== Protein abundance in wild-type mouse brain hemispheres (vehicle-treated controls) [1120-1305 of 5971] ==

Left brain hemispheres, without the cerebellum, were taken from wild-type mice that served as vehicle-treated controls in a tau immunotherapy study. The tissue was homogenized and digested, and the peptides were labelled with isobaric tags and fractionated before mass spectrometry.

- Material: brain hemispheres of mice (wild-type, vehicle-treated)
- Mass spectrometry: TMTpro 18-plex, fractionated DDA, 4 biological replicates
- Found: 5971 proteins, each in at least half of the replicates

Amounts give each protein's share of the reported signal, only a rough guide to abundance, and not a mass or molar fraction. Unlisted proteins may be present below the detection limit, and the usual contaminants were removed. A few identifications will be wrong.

{"Gene": "Ablim2", "Protein name": "Actin-binding LIM protein 2", "Amount (ppm)": 210}
{"Gene": "Adk", "Protein name": "Adenosine kinase", "Amount (ppm)": 210}
{"Gene": "Adcy5", "Protein name": "Adenylate cyclase type 5", "Amount (ppm)": 210}
{"Gene": "Sfxn1", "Protein name": "Sideroflexin-1", "Amount (ppm)": 210}
{"Gene": "Wdr44", "Protein name": "WD repeat-containing protein 44", "Amount (ppm)": 210}
{"Gene": "Actr2", "Protein name": "Actin-related protein 2", "Amount (ppm)": 210}
{"Gene": "Dnajb11", "Protein name": "DnaJ homolog subfamily B member 11", "Amount (ppm)": 210}
{"Gene": "Adam22", "Protein name": "Disintegrin and metalloproteinase domain-containing protein 22", "Amount (ppm)": 210}
{"Gene": "Slc2a3", "Protein name": "Solute carrier family 2, facilitated glucose transporter member 3", "Amount (ppm)": 210}
{"Gene": "Mical3", "Protein name": "[F-actin]-monooxygenase MICAL3", "Amount (ppm)": 210}
{"Gene": "Ndufa12", "Protein name": "NADH dehydrogenase [ubiquinone] 1 alpha subcomplex subunit 12", "Amount (ppm)": 210}
{"Gene": "Plcb4", "Protein name": "Phosphoinositide phospholipase C", "Amount (ppm)": 210}
{"Gene": "Farsb", "Protein name": "Phenylalanine--tRNA ligase beta subunit", "Amount (ppm)": 210}
{"Gene": "Ranbp2", "Protein name": "E3 SUMO-protein ligase RanBP2", "Amount (ppm)": 210}
{"Gene": "Washc5", "Protein name": "WASH complex subunit 5", "Amount (ppm)": 210}
{"Gene": "Srp72", "Protein name": "Signal recognition particle subunit SRP72", "Amount (ppm)": 210}
{"Gene": "Cox7c", "Protein name": "Cytochrome c oxidase subunit 7C, mitochondrial", "Amount (ppm)": 210}
{"Gene": "Rab3gap1", "Protein name": "Rab3 GTPase-activating protein catalytic subunit", "Amount (ppm)": 210}
{"Gene": "Cacna2d2", "Protein name": "Voltage-dependent calcium channel subunit alpha-2/delta-2", "Amount (ppm)": 210}
{"Gene": "Rps16", "Protein name": "Small ribosomal subunit protein uS9", "Amount (ppm)": 210}
{"Gene": "Ndufa6", "Protein name": "NADH dehydrogenase [ubiquinone] 1 alpha subcomplex subunit 6", "Amount (ppm)": 210}
{"Gene": "Rbbp4", "Protein name": "Histone-binding protein RBBP4", "Amount (ppm)": 210}
{"Gene": "Agpat3", "Protein name": "1-acyl-sn-glycerol-3-phosphate acyltransferase gamma", "Amount (ppm)": 210}
{"Gene": "Ptges3", "Protein name": "Prostaglandin E synthase 3", "Amount (ppm)": 210}
{"Gene": "Mccc1", "Protein name": "Methylcrotonoyl-CoA carboxylase subunit alpha, mitochondrial", "Amount (ppm)": 210}
{"Gene": "Dnajc11", "Protein name": "DnaJ homolog subfamily C member 11", "Amount (ppm)": 210}
{"Gene": "Rpl5", "Protein name": "Large ribosomal subunit protein uL18", "Amount (ppm)": 210}
{"Gene": "Npm1", "Protein name": "Nucleophosmin", "Amount (ppm)": 210}
{"Gene": "Ppp1r12a", "Protein name": "Protein phosphatase 1 regulatory subunit 12A", "Amount (ppm)": 210}
{"Gene": "Ppp1cb", "Protein name": "Serine/threonine-protein phosphatase PP1-beta catalytic subunit", "Amount (ppm)": 210}
{"Gene": "Mpi", "Protein name": "Mannose-6-phosphate isomerase", "Amount (ppm)": 210}
{"Gene": "Dusp3", "Protein name": "Dual specificity protein phosphatase 3", "Amount (ppm)": 210}
{"Gene": "Sar1a", "Protein name": "Small COPII coat GTPase SAR1A", "Amount (ppm)": 210}
{"Gene": "Mtpn", "Protein name": "Myotrophin", "Amount (ppm)": 210}
{"Gene": "Abcb1a", "Protein name": "ATP-dependent translocase ABCB1", "Amount (ppm)": 210}
{"Gene": "Tpm1", "Protein name": "Tropomyosin 1, alpha", "Amount (ppm)": 210}
{"Gene": "Nedd4", "Protein name": "E3 ubiquitin-protein ligase NEDD4", "Amount (ppm)": 210}
{"Gene": "Purb", "Protein name": "Transcriptional regulator protein Pur-beta", "Amount (ppm)": 210}
{"Gene": "Cdkl5", "Protein name": "Cyclin-dependent kinase-like 5", "Amount (ppm)": 210}
{"Gene": "Mobp", "Protein name": "Myelin-associated oligodendrocyte basic protein", "Amount (ppm)": 210}
{"Gene": "Ipo5", "Protein name": "Importin-5", "Amount (ppm)": 210}
{"Gene": "Dync1i2", "Protein name": "Cytoplasmic dynein 1 intermediate chain 2", "Amount (ppm)": 210}
{"Gene": "Rpl13a", "Protein name": "Large ribosomal subunit protein uL13", "Amount (ppm)": 210}
{"Gene": "Pde1b", "Protein name": "Dual specificity calcium/calmodulin-dependent 3',5'-cyclic nucleotide phosphodiesterase 1B", "Amount (ppm)": 210}
{"Gene": "Etfa", "Protein name": "Electron transfer flavoprotein subunit alpha, mitochondrial", "Amount (ppm)": 210}
{"Gene": "Atp9a", "Protein name": "Probable phospholipid-transporting ATPase IIA", "Amount (ppm)": 210}
{"Gene": "Sh3bgrl3", "Protein name": "SH3 domain-binding glutamic acid-rich-like protein 3", "Amount (ppm)": 210}
{"Gene": "Snta1", "Protein name": "Alpha-1-syntrophin", "Amount (ppm)": 210}
{"Gene": "Eif2s1", "Protein name": "Eukaryotic translation initiation factor 2 subunit 1", "Amount (ppm)": 210}
{"Gene": "Cep170b", "Protein name": "Centrosomal protein of 170 kDa protein B", "Amount (ppm)": 210}
{"Gene": "Dclk2", "Protein name": "Serine/threonine-protein kinase DCLK2", "Amount (ppm)": 210}
{"Gene": "Camkk2", "Protein name": "Calcium/calmodulin-dependent protein kinase kinase 2", "Amount (ppm)": 210}
{"Gene": "Mprip", "Protein name": "Myosin phosphatase Rho-interacting protein", "Amount (ppm)": 210}
{"Gene": "Cul2", "Protein name": "Cullin-2", "Amount (ppm)": 200}
{"Gene": "Tollip", "Protein name": "Toll-interacting protein", "Amount (ppm)": 200}
{"Gene": "Adgrl1", "Protein name": "Adhesion G protein-coupled receptor L1", "Amount (ppm)": 200}
{"Gene": "Sgta", "Protein name": "Small glutamine-rich tetratricopeptide repeat-containing protein alpha", "Amount (ppm)": 200}
{"Gene": "Acadvl", "Protein name": "Very long-chain specific acyl-CoA dehydrogenase, mitochondrial", "Amount (ppm)": 200}
{"Gene": "Ykt6", "Protein name": "Synaptobrevin homolog YKT6", "Amount (ppm)": 200}
{"Gene": "Flnb", "Protein name": "Filamin-B", "Amount (ppm)": 200}
{"Gene": "Tmem30a", "Protein name": "Cell cycle control protein 50A", "Amount (ppm)": 200}
{"Gene": "Top1", "Protein name": "DNA topoisomerase 1", "Amount (ppm)": 200}
{"Gene": "Cdh13", "Protein name": "Cadherin-13", "Amount (ppm)": 200}
{"Gene": "Magi2", "Protein name": "Membrane-associated guanylate kinase, WW and PDZ domain-containing protein 2", "Amount (ppm)": 200}
{"Gene": "Plxnb1", "Protein name": "Plexin-B1", "Amount (ppm)": 200}
{"Gene": "Vcan", "Protein name": "Versican core protein", "Amount (ppm)": 200}
{"Gene": "Cyria", "Protein name": "CYFIP-related Rac1 interactor A", "Amount (ppm)": 200}
{"Gene": "Spr", "Protein name": "Sepiapterin reductase", "Amount (ppm)": 200}
{"Gene": "Ubqln1", "Protein name": "Ubiquilin-1", "Amount (ppm)": 200}
{"Gene": "Washc2", "Protein name": "WASH complex subunit 2", "Amount (ppm)": 200}
{"Gene": "Ythdf3", "Protein name": "YTH domain-containing family protein 3", "Amount (ppm)": 200}
{"Gene": "Ak4", "Protein name": "Adenylate kinase 4, mitochondrial", "Amount (ppm)": 200}
{"Gene": "Ddx19a", "Protein name": "ATP-dependent RNA helicase DDX19A", "Amount (ppm)": 200}
{"Gene": "Ehbp1", "Protein name": "EH domain-binding protein 1", "Amount (ppm)": 200}
{"Gene": "Hnrnpl", "Protein name": "Heterogeneous nuclear ribonucleoprotein L", "Amount (ppm)": 200}
{"Gene": "Dock9", "Protein name": "Dedicator of cytokinesis protein 9", "Amount (ppm)": 200}
{"Gene": "Ptprn2", "Protein name": "Receptor-type tyrosine-protein phosphatase N2", "Amount (ppm)": 200}
{"Gene": "Rabl6", "Protein name": "Rab-like protein 6", "Amount (ppm)": 200}
{"Gene": "Nmt1", "Protein name": "Glycylpeptide N-tetradecanoyltransferase 1", "Amount (ppm)": 200}
{"Gene": "Mapk3", "Protein name": "Mitogen-activated protein kinase 3", "Amount (ppm)": 200}
{"Gene": "Kcnd2", "Protein name": "A-type voltage-gated potassium channel KCND2", "Amount (ppm)": 200}
{"Gene": "Me2", "Protein name": "NAD-dependent malic enzyme, mitochondrial", "Amount (ppm)": 200}
{"Gene": "Nup93", "Protein name": "Nuclear pore complex protein Nup93", "Amount (ppm)": 200}
{"Gene": "Agap2", "Protein name": "Arf-GAP with GTPase, ANK repeat and PH domain-containing protein 2", "Amount (ppm)": 200}
{"Gene": "Slc9a1", "Protein name": "Sodium/hydrogen exchanger 1", "Amount (ppm)": 200}
{"Gene": "Elavl4", "Protein name": "ELAV-like protein 4", "Amount (ppm)": 200}
{"Gene": "Pacsin2", "Protein name": "Protein kinase C and casein kinase substrate in neurons protein 2", "Amount (ppm)": 200}
{"Gene": "Fermt2", "Protein name": "Fermitin family homolog 2", "Amount (ppm)": 200}
{"Gene": "Atad1", "Protein name": "Outer mitochondrial transmembrane helix translocase", "Amount (ppm)": 200}
{"Gene": "Gnpda1", "Protein name": "Glucosamine-6-phosphate deaminase 1", "Amount (ppm)": 200}
{"Gene": "Pdcd10", "Protein name": "Programmed cell death protein 10", "Amount (ppm)": 200}
{"Gene": "Ckap4", "Protein name": "Cytoskeleton-associated protein 4", "Amount (ppm)": 200}
{"Gene": "Eif4g2", "Protein name": "Eukaryotic translation initiation factor 4 gamma 2", "Amount (ppm)": 200}
{"Gene": "Pam", "Protein name": "Peptidyl-glycine alpha-amidating monooxygenase", "Amount (ppm)": 200}
{"Gene": "Clic4", "Protein name": "Chloride intracellular channel protein 4", "Amount (ppm)": 200}
{"Gene": "Ide", "Protein name": "Insulin-degrading enzyme", "Amount (ppm)": 200}
{"Gene": "Armt1", "Protein name": "Damage-control phosphatase ARMT1", "Amount (ppm)": 200}
{"Gene": "Ddx6", "Protein name": "Probable ATP-dependent RNA helicase DDX6", "Amount (ppm)": 200}
{"Gene": "Stxbp5", "Protein name": "Syntaxin-binding protein 5", "Amount (ppm)": 200}
{"Gene": "Gng7", "Protein name": "Guanine nucleotide-binding protein G(I)/G(S)/G(O) subunit gamma-7", "Amount (ppm)": 200}
{"Gene": "Ptpn23", "Protein name": "Tyrosine-protein phosphatase non-receptor type 23", "Amount (ppm)": 200}
{"Gene": "Chp1", "Protein name": "Calcineurin B homologous protein 1", "Amount (ppm)": 200}
{"Gene": "Psmc6", "Protein name": "26S proteasome regulatory subunit 10B", "Amount (ppm)": 200}
{"Gene": "Nt5c3a", "Protein name": "Cytosolic 5'-nucleotidase 3A", "Amount (ppm)": 200}
{"Gene": "Chmp4b", "Protein name": "Charged multivesicular body protein 4b", "Amount (ppm)": 200}
{"Gene": "Pfas", "Protein name": "Phosphoribosylformylglycinamidine synthase", "Amount (ppm)": 200}
{"Gene": "Pde4b", "Protein name": "Phosphodiesterase", "Amount (ppm)": 200}
{"Gene": "Ranbp1", "Protein name": "Ran-specific GTPase-activating protein", "Amount (ppm)": 200}
{"Gene": "Itpka", "Protein name": "Inositol-trisphosphate 3-kinase A", "Amount (ppm)": 200}
{"Gene": "Acot13", "Protein name": "Acyl-coenzyme A thioesterase 13", "Amount (ppm)": 200}
{"Gene": "Micos13", "Protein name": "MICOS complex subunit MIC13", "Amount (ppm)": 200}
{"Gene": "Rab35", "Protein name": "Ras-related protein Rab-35", "Amount (ppm)": 200}
{"Gene": "Cdc42bpa", "Protein name": "Serine/threonine-protein kinase MRCK alpha", "Amount (ppm)": 200}
{"Gene": "Hdac2", "Protein name": "Histone deacetylase 2", "Amount (ppm)": 200}
{"Gene": "Vps45", "Protein name": "Vacuolar protein sorting-associated protein 45", "Amount (ppm)": 190}
{"Gene": "Rps6", "Protein name": "Small ribosomal subunit protein eS6", "Amount (ppm)": 190}
{"Gene": "Vat1l", "Protein name": "Synaptic vesicle membrane protein VAT-1 homolog-like", "Amount (ppm)": 190}
{"Gene": "Pfdn6", "Protein name": "Prefoldin subunit 6", "Amount (ppm)": 190}
{"Gene": "Nae1", "Protein name": "NEDD8-activating enzyme E1 regulatory subunit", "Amount (ppm)": 190}
{"Gene": "Idh3g", "Protein name": "Isocitrate dehydrogenase [NAD] subunit gamma 1, mitochondrial", "Amount (ppm)": 190}
{"Gene": "Ube3a", "Protein name": "Ubiquitin-protein ligase E3A", "Amount (ppm)": 190}
{"Gene": "Gsta4", "Protein name": "Glutathione S-transferase A4", "Amount (ppm)": 190}
{"Gene": "Pafah1b2", "Protein name": "Platelet-activating factor acetylhydrolase IB subunit alpha2", "Amount (ppm)": 190}
{"Gene": "Uqcrh", "Protein name": "Cytochrome b-c1 complex subunit 6, mitochondrial", "Amount (ppm)": 190}
{"Gene": "Srsf1", "Protein name": "Serine/arginine-rich splicing factor 1", "Amount (ppm)": 190}
{"Gene": "Arhgef7", "Protein name": "Rho guanine nucleotide exchange factor 7", "Amount (ppm)": 190}
{"Gene": "Tpp1", "Protein name": "Tripeptidyl-peptidase 1", "Amount (ppm)": 190}
{"Gene": "Pabpc4", "Protein name": "Polyadenylate-binding protein", "Amount (ppm)": 190}
{"Gene": "Mtarc2", "Protein name": "Mitochondrial amidoxime reducing component 2", "Amount (ppm)": 190}
{"Gene": "Asap1", "Protein name": "Arf-GAP with SH3 domain, ANK repeat and PH domain-containing protein 1", "Amount (ppm)": 190}
{"Gene": "Pitpnm1", "Protein name": "Membrane-associated phosphatidylinositol transfer protein 1", "Amount (ppm)": 190}
{"Gene": "Gltp", "Protein name": "Glycolipid transfer protein", "Amount (ppm)": 190}
{"Gene": "Naxd", "Protein name": "ATP-dependent (S)-NAD(P)H-hydrate dehydratase", "Amount (ppm)": 190}
{"Gene": "Pcyox1", "Protein name": "Prenylcysteine oxidase 1", "Amount (ppm)": 190}
{"Gene": "Khdrbs1", "Protein name": "KH domain-containing, RNA-binding, signal transduction-associated protein 1", "Amount (ppm)": 190}
{"Gene": "Actc1/Acta1", "Protein name": "Actin, alpha cardiac muscle 1", "Amount (ppm)": 190}
{"Gene": "Ubqln2", "Protein name": "Ubiquilin-2", "Amount (ppm)": 190}
{"Gene": "Sh3kbp1", "Protein name": "SH3 domain-containing kinase-binding protein 1", "Amount (ppm)": 190}
{"Gene": "Pgd", "Protein name": "6-phosphogluconate dehydrogenase, decarboxylating", "Amount (ppm)": 190}
{"Gene": "Dlgap3", "Protein name": "Disks large-associated protein 3", "Amount (ppm)": 190}
{"Gene": "Syt7", "Protein name": "Synaptotagmin-7", "Amount (ppm)": 190}
{"Gene": "Cadm4", "Protein name": "Cell adhesion molecule 4", "Amount (ppm)": 190}
{"Gene": "Dtna", "Protein name": "Dystrobrevin alpha", "Amount (ppm)": 190}
{"Gene": "Asns", "Protein name": "Asparagine synthetase [glutamine-hydrolyzing]", "Amount (ppm)": 190}
{"Gene": "Mark1", "Protein name": "Serine/threonine-protein kinase MARK1", "Amount (ppm)": 190}
{"Gene": "Capza1", "Protein name": "F-actin-capping protein subunit alpha-1", "Amount (ppm)": 190}
{"Gene": "Ruvbl1", "Protein name": "RuvB-like 1", "Amount (ppm)": 190}
{"Gene": "Inpp1", "Protein name": "Inositol polyphosphate 1-phosphatase", "Amount (ppm)": 190}
{"Gene": "Qars1", "Protein name": "Glutamine--tRNA ligase", "Amount (ppm)": 190}
{"Gene": "Lrrc59", "Protein name": "Leucine-rich repeat-containing protein 59", "Amount (ppm)": 190}
{"Gene": "Vcpip1", "Protein name": "Deubiquitinating protein VCPIP1", "Amount (ppm)": 190}
{"Gene": "Grm5", "Protein name": "Metabotropic glutamate receptor 5", "Amount (ppm)": 190}
{"Gene": "Lcmt1", "Protein name": "Leucine carboxyl methyltransferase 1", "Amount (ppm)": 190}
{"Gene": "Erlin2", "Protein name": "Erlin-2", "Amount (ppm)": 190}
{"Gene": "Srpk2", "Protein name": "SRSF protein kinase 2", "Amount (ppm)": 190}
{"Gene": "Lancl2", "Protein name": "LanC-like protein 2", "Amount (ppm)": 190}
{"Gene": "Rogdi", "Protein name": "Protein rogdi homolog", "Amount (ppm)": 190}
{"Gene": "Map7d2", "Protein name": "MAP7 domain-containing protein 2", "Amount (ppm)": 190}
{"Gene": "Gabrb2", "Protein name": "Gamma-aminobutyric acid receptor subunit beta-2", "Amount (ppm)": 190}
{"Gene": "Picalm", "Protein name": "Phosphatidylinositol-binding clathrin assembly protein", "Amount (ppm)": 190}
{"Gene": "Eif3j1/Eif3j2", "Protein name": "Eukaryotic translation initiation factor 3 subunit J-A", "Amount (ppm)": 190}
{"Gene": "Qki", "Protein name": "KH domain-containing RNA-binding protein QKI", "Amount (ppm)": 190}
{"Gene": "Rap1gap", "Protein name": "Rap1 GTPase-activating protein 1", "Amount (ppm)": 190}
{"Gene": "Rmdn3", "Protein name": "Regulator of microtubule dynamics protein 3", "Amount (ppm)": 190}
{"Gene": "Sec23a", "Protein name": "Protein transport protein Sec23A", "Amount (ppm)": 190}
{"Gene": "Lman2", "Protein name": "Vesicular integral-membrane protein VIP36", "Amount (ppm)": 190}
{"Gene": "Pccb", "Protein name": "Propionyl-CoA carboxylase beta chain, mitochondrial", "Amount (ppm)": 190}
{"Gene": "Kif3a", "Protein name": "Kinesin-like protein KIF3A", "Amount (ppm)": 190}
{"Gene": "Ppm1e", "Protein name": "Protein phosphatase 1E", "Amount (ppm)": 190}
{"Gene": "Rabgap1", "Protein name": "Rab GTPase-activating protein 1", "Amount (ppm)": 190}
{"Gene": "Apmap", "Protein name": "Adipocyte plasma membrane-associated protein", "Amount (ppm)": 190}
{"Gene": "Larp1", "Protein name": "La-related protein 1", "Amount (ppm)": 190}
{"Gene": "Uba2", "Protein name": "SUMO-activating enzyme subunit 2", "Amount (ppm)": 190}
{"Gene": "Dync1i1", "Protein name": "Cytoplasmic dynein 1 intermediate chain 1", "Amount (ppm)": 190}
{"Gene": "Pfdn2", "Protein name": "Prefoldin subunit 2", "Amount (ppm)": 180}
{"Gene": "Khsrp", "Protein name": "Far upstream element-binding protein 2", "Amount (ppm)": 180}
{"Gene": "FAM120A", "Protein name": "Constitutive coactivator of PPAR-gamma-like protein 1", "Amount (ppm)": 180}
{"Gene": "Pdia6", "Protein name": "Protein disulfide-isomerase A6", "Amount (ppm)": 180}
{"Gene": "Rab1b", "Protein name": "Ras-related protein Rab-1B", "Amount (ppm)": 180}
{"Gene": "Cops7a", "Protein name": "COP9 signalosome complex subunit 7a", "Amount (ppm)": 180}
{"Gene": "Ccdc136", "Protein name": "Coiled-coil domain-containing protein 136", "Amount (ppm)": 180}
{"Gene": "Bag5", "Protein name": "BAG family molecular chaperone regulator 5", "Amount (ppm)": 180}
{"Gene": "Gabbr1", "Protein name": "Gamma-aminobutyric acid type B receptor subunit 1", "Amount (ppm)": 180}
{"Gene": "Dmtn", "Protein name": "Dematin", "Amount (ppm)": 180}
{"Gene": "Pgp", "Protein name": "Glycerol-3-phosphate phosphatase", "Amount (ppm)": 180}
{"Gene": "Btbd17", "Protein name": "BTB/POZ domain-containing protein 17", "Amount (ppm)": 180}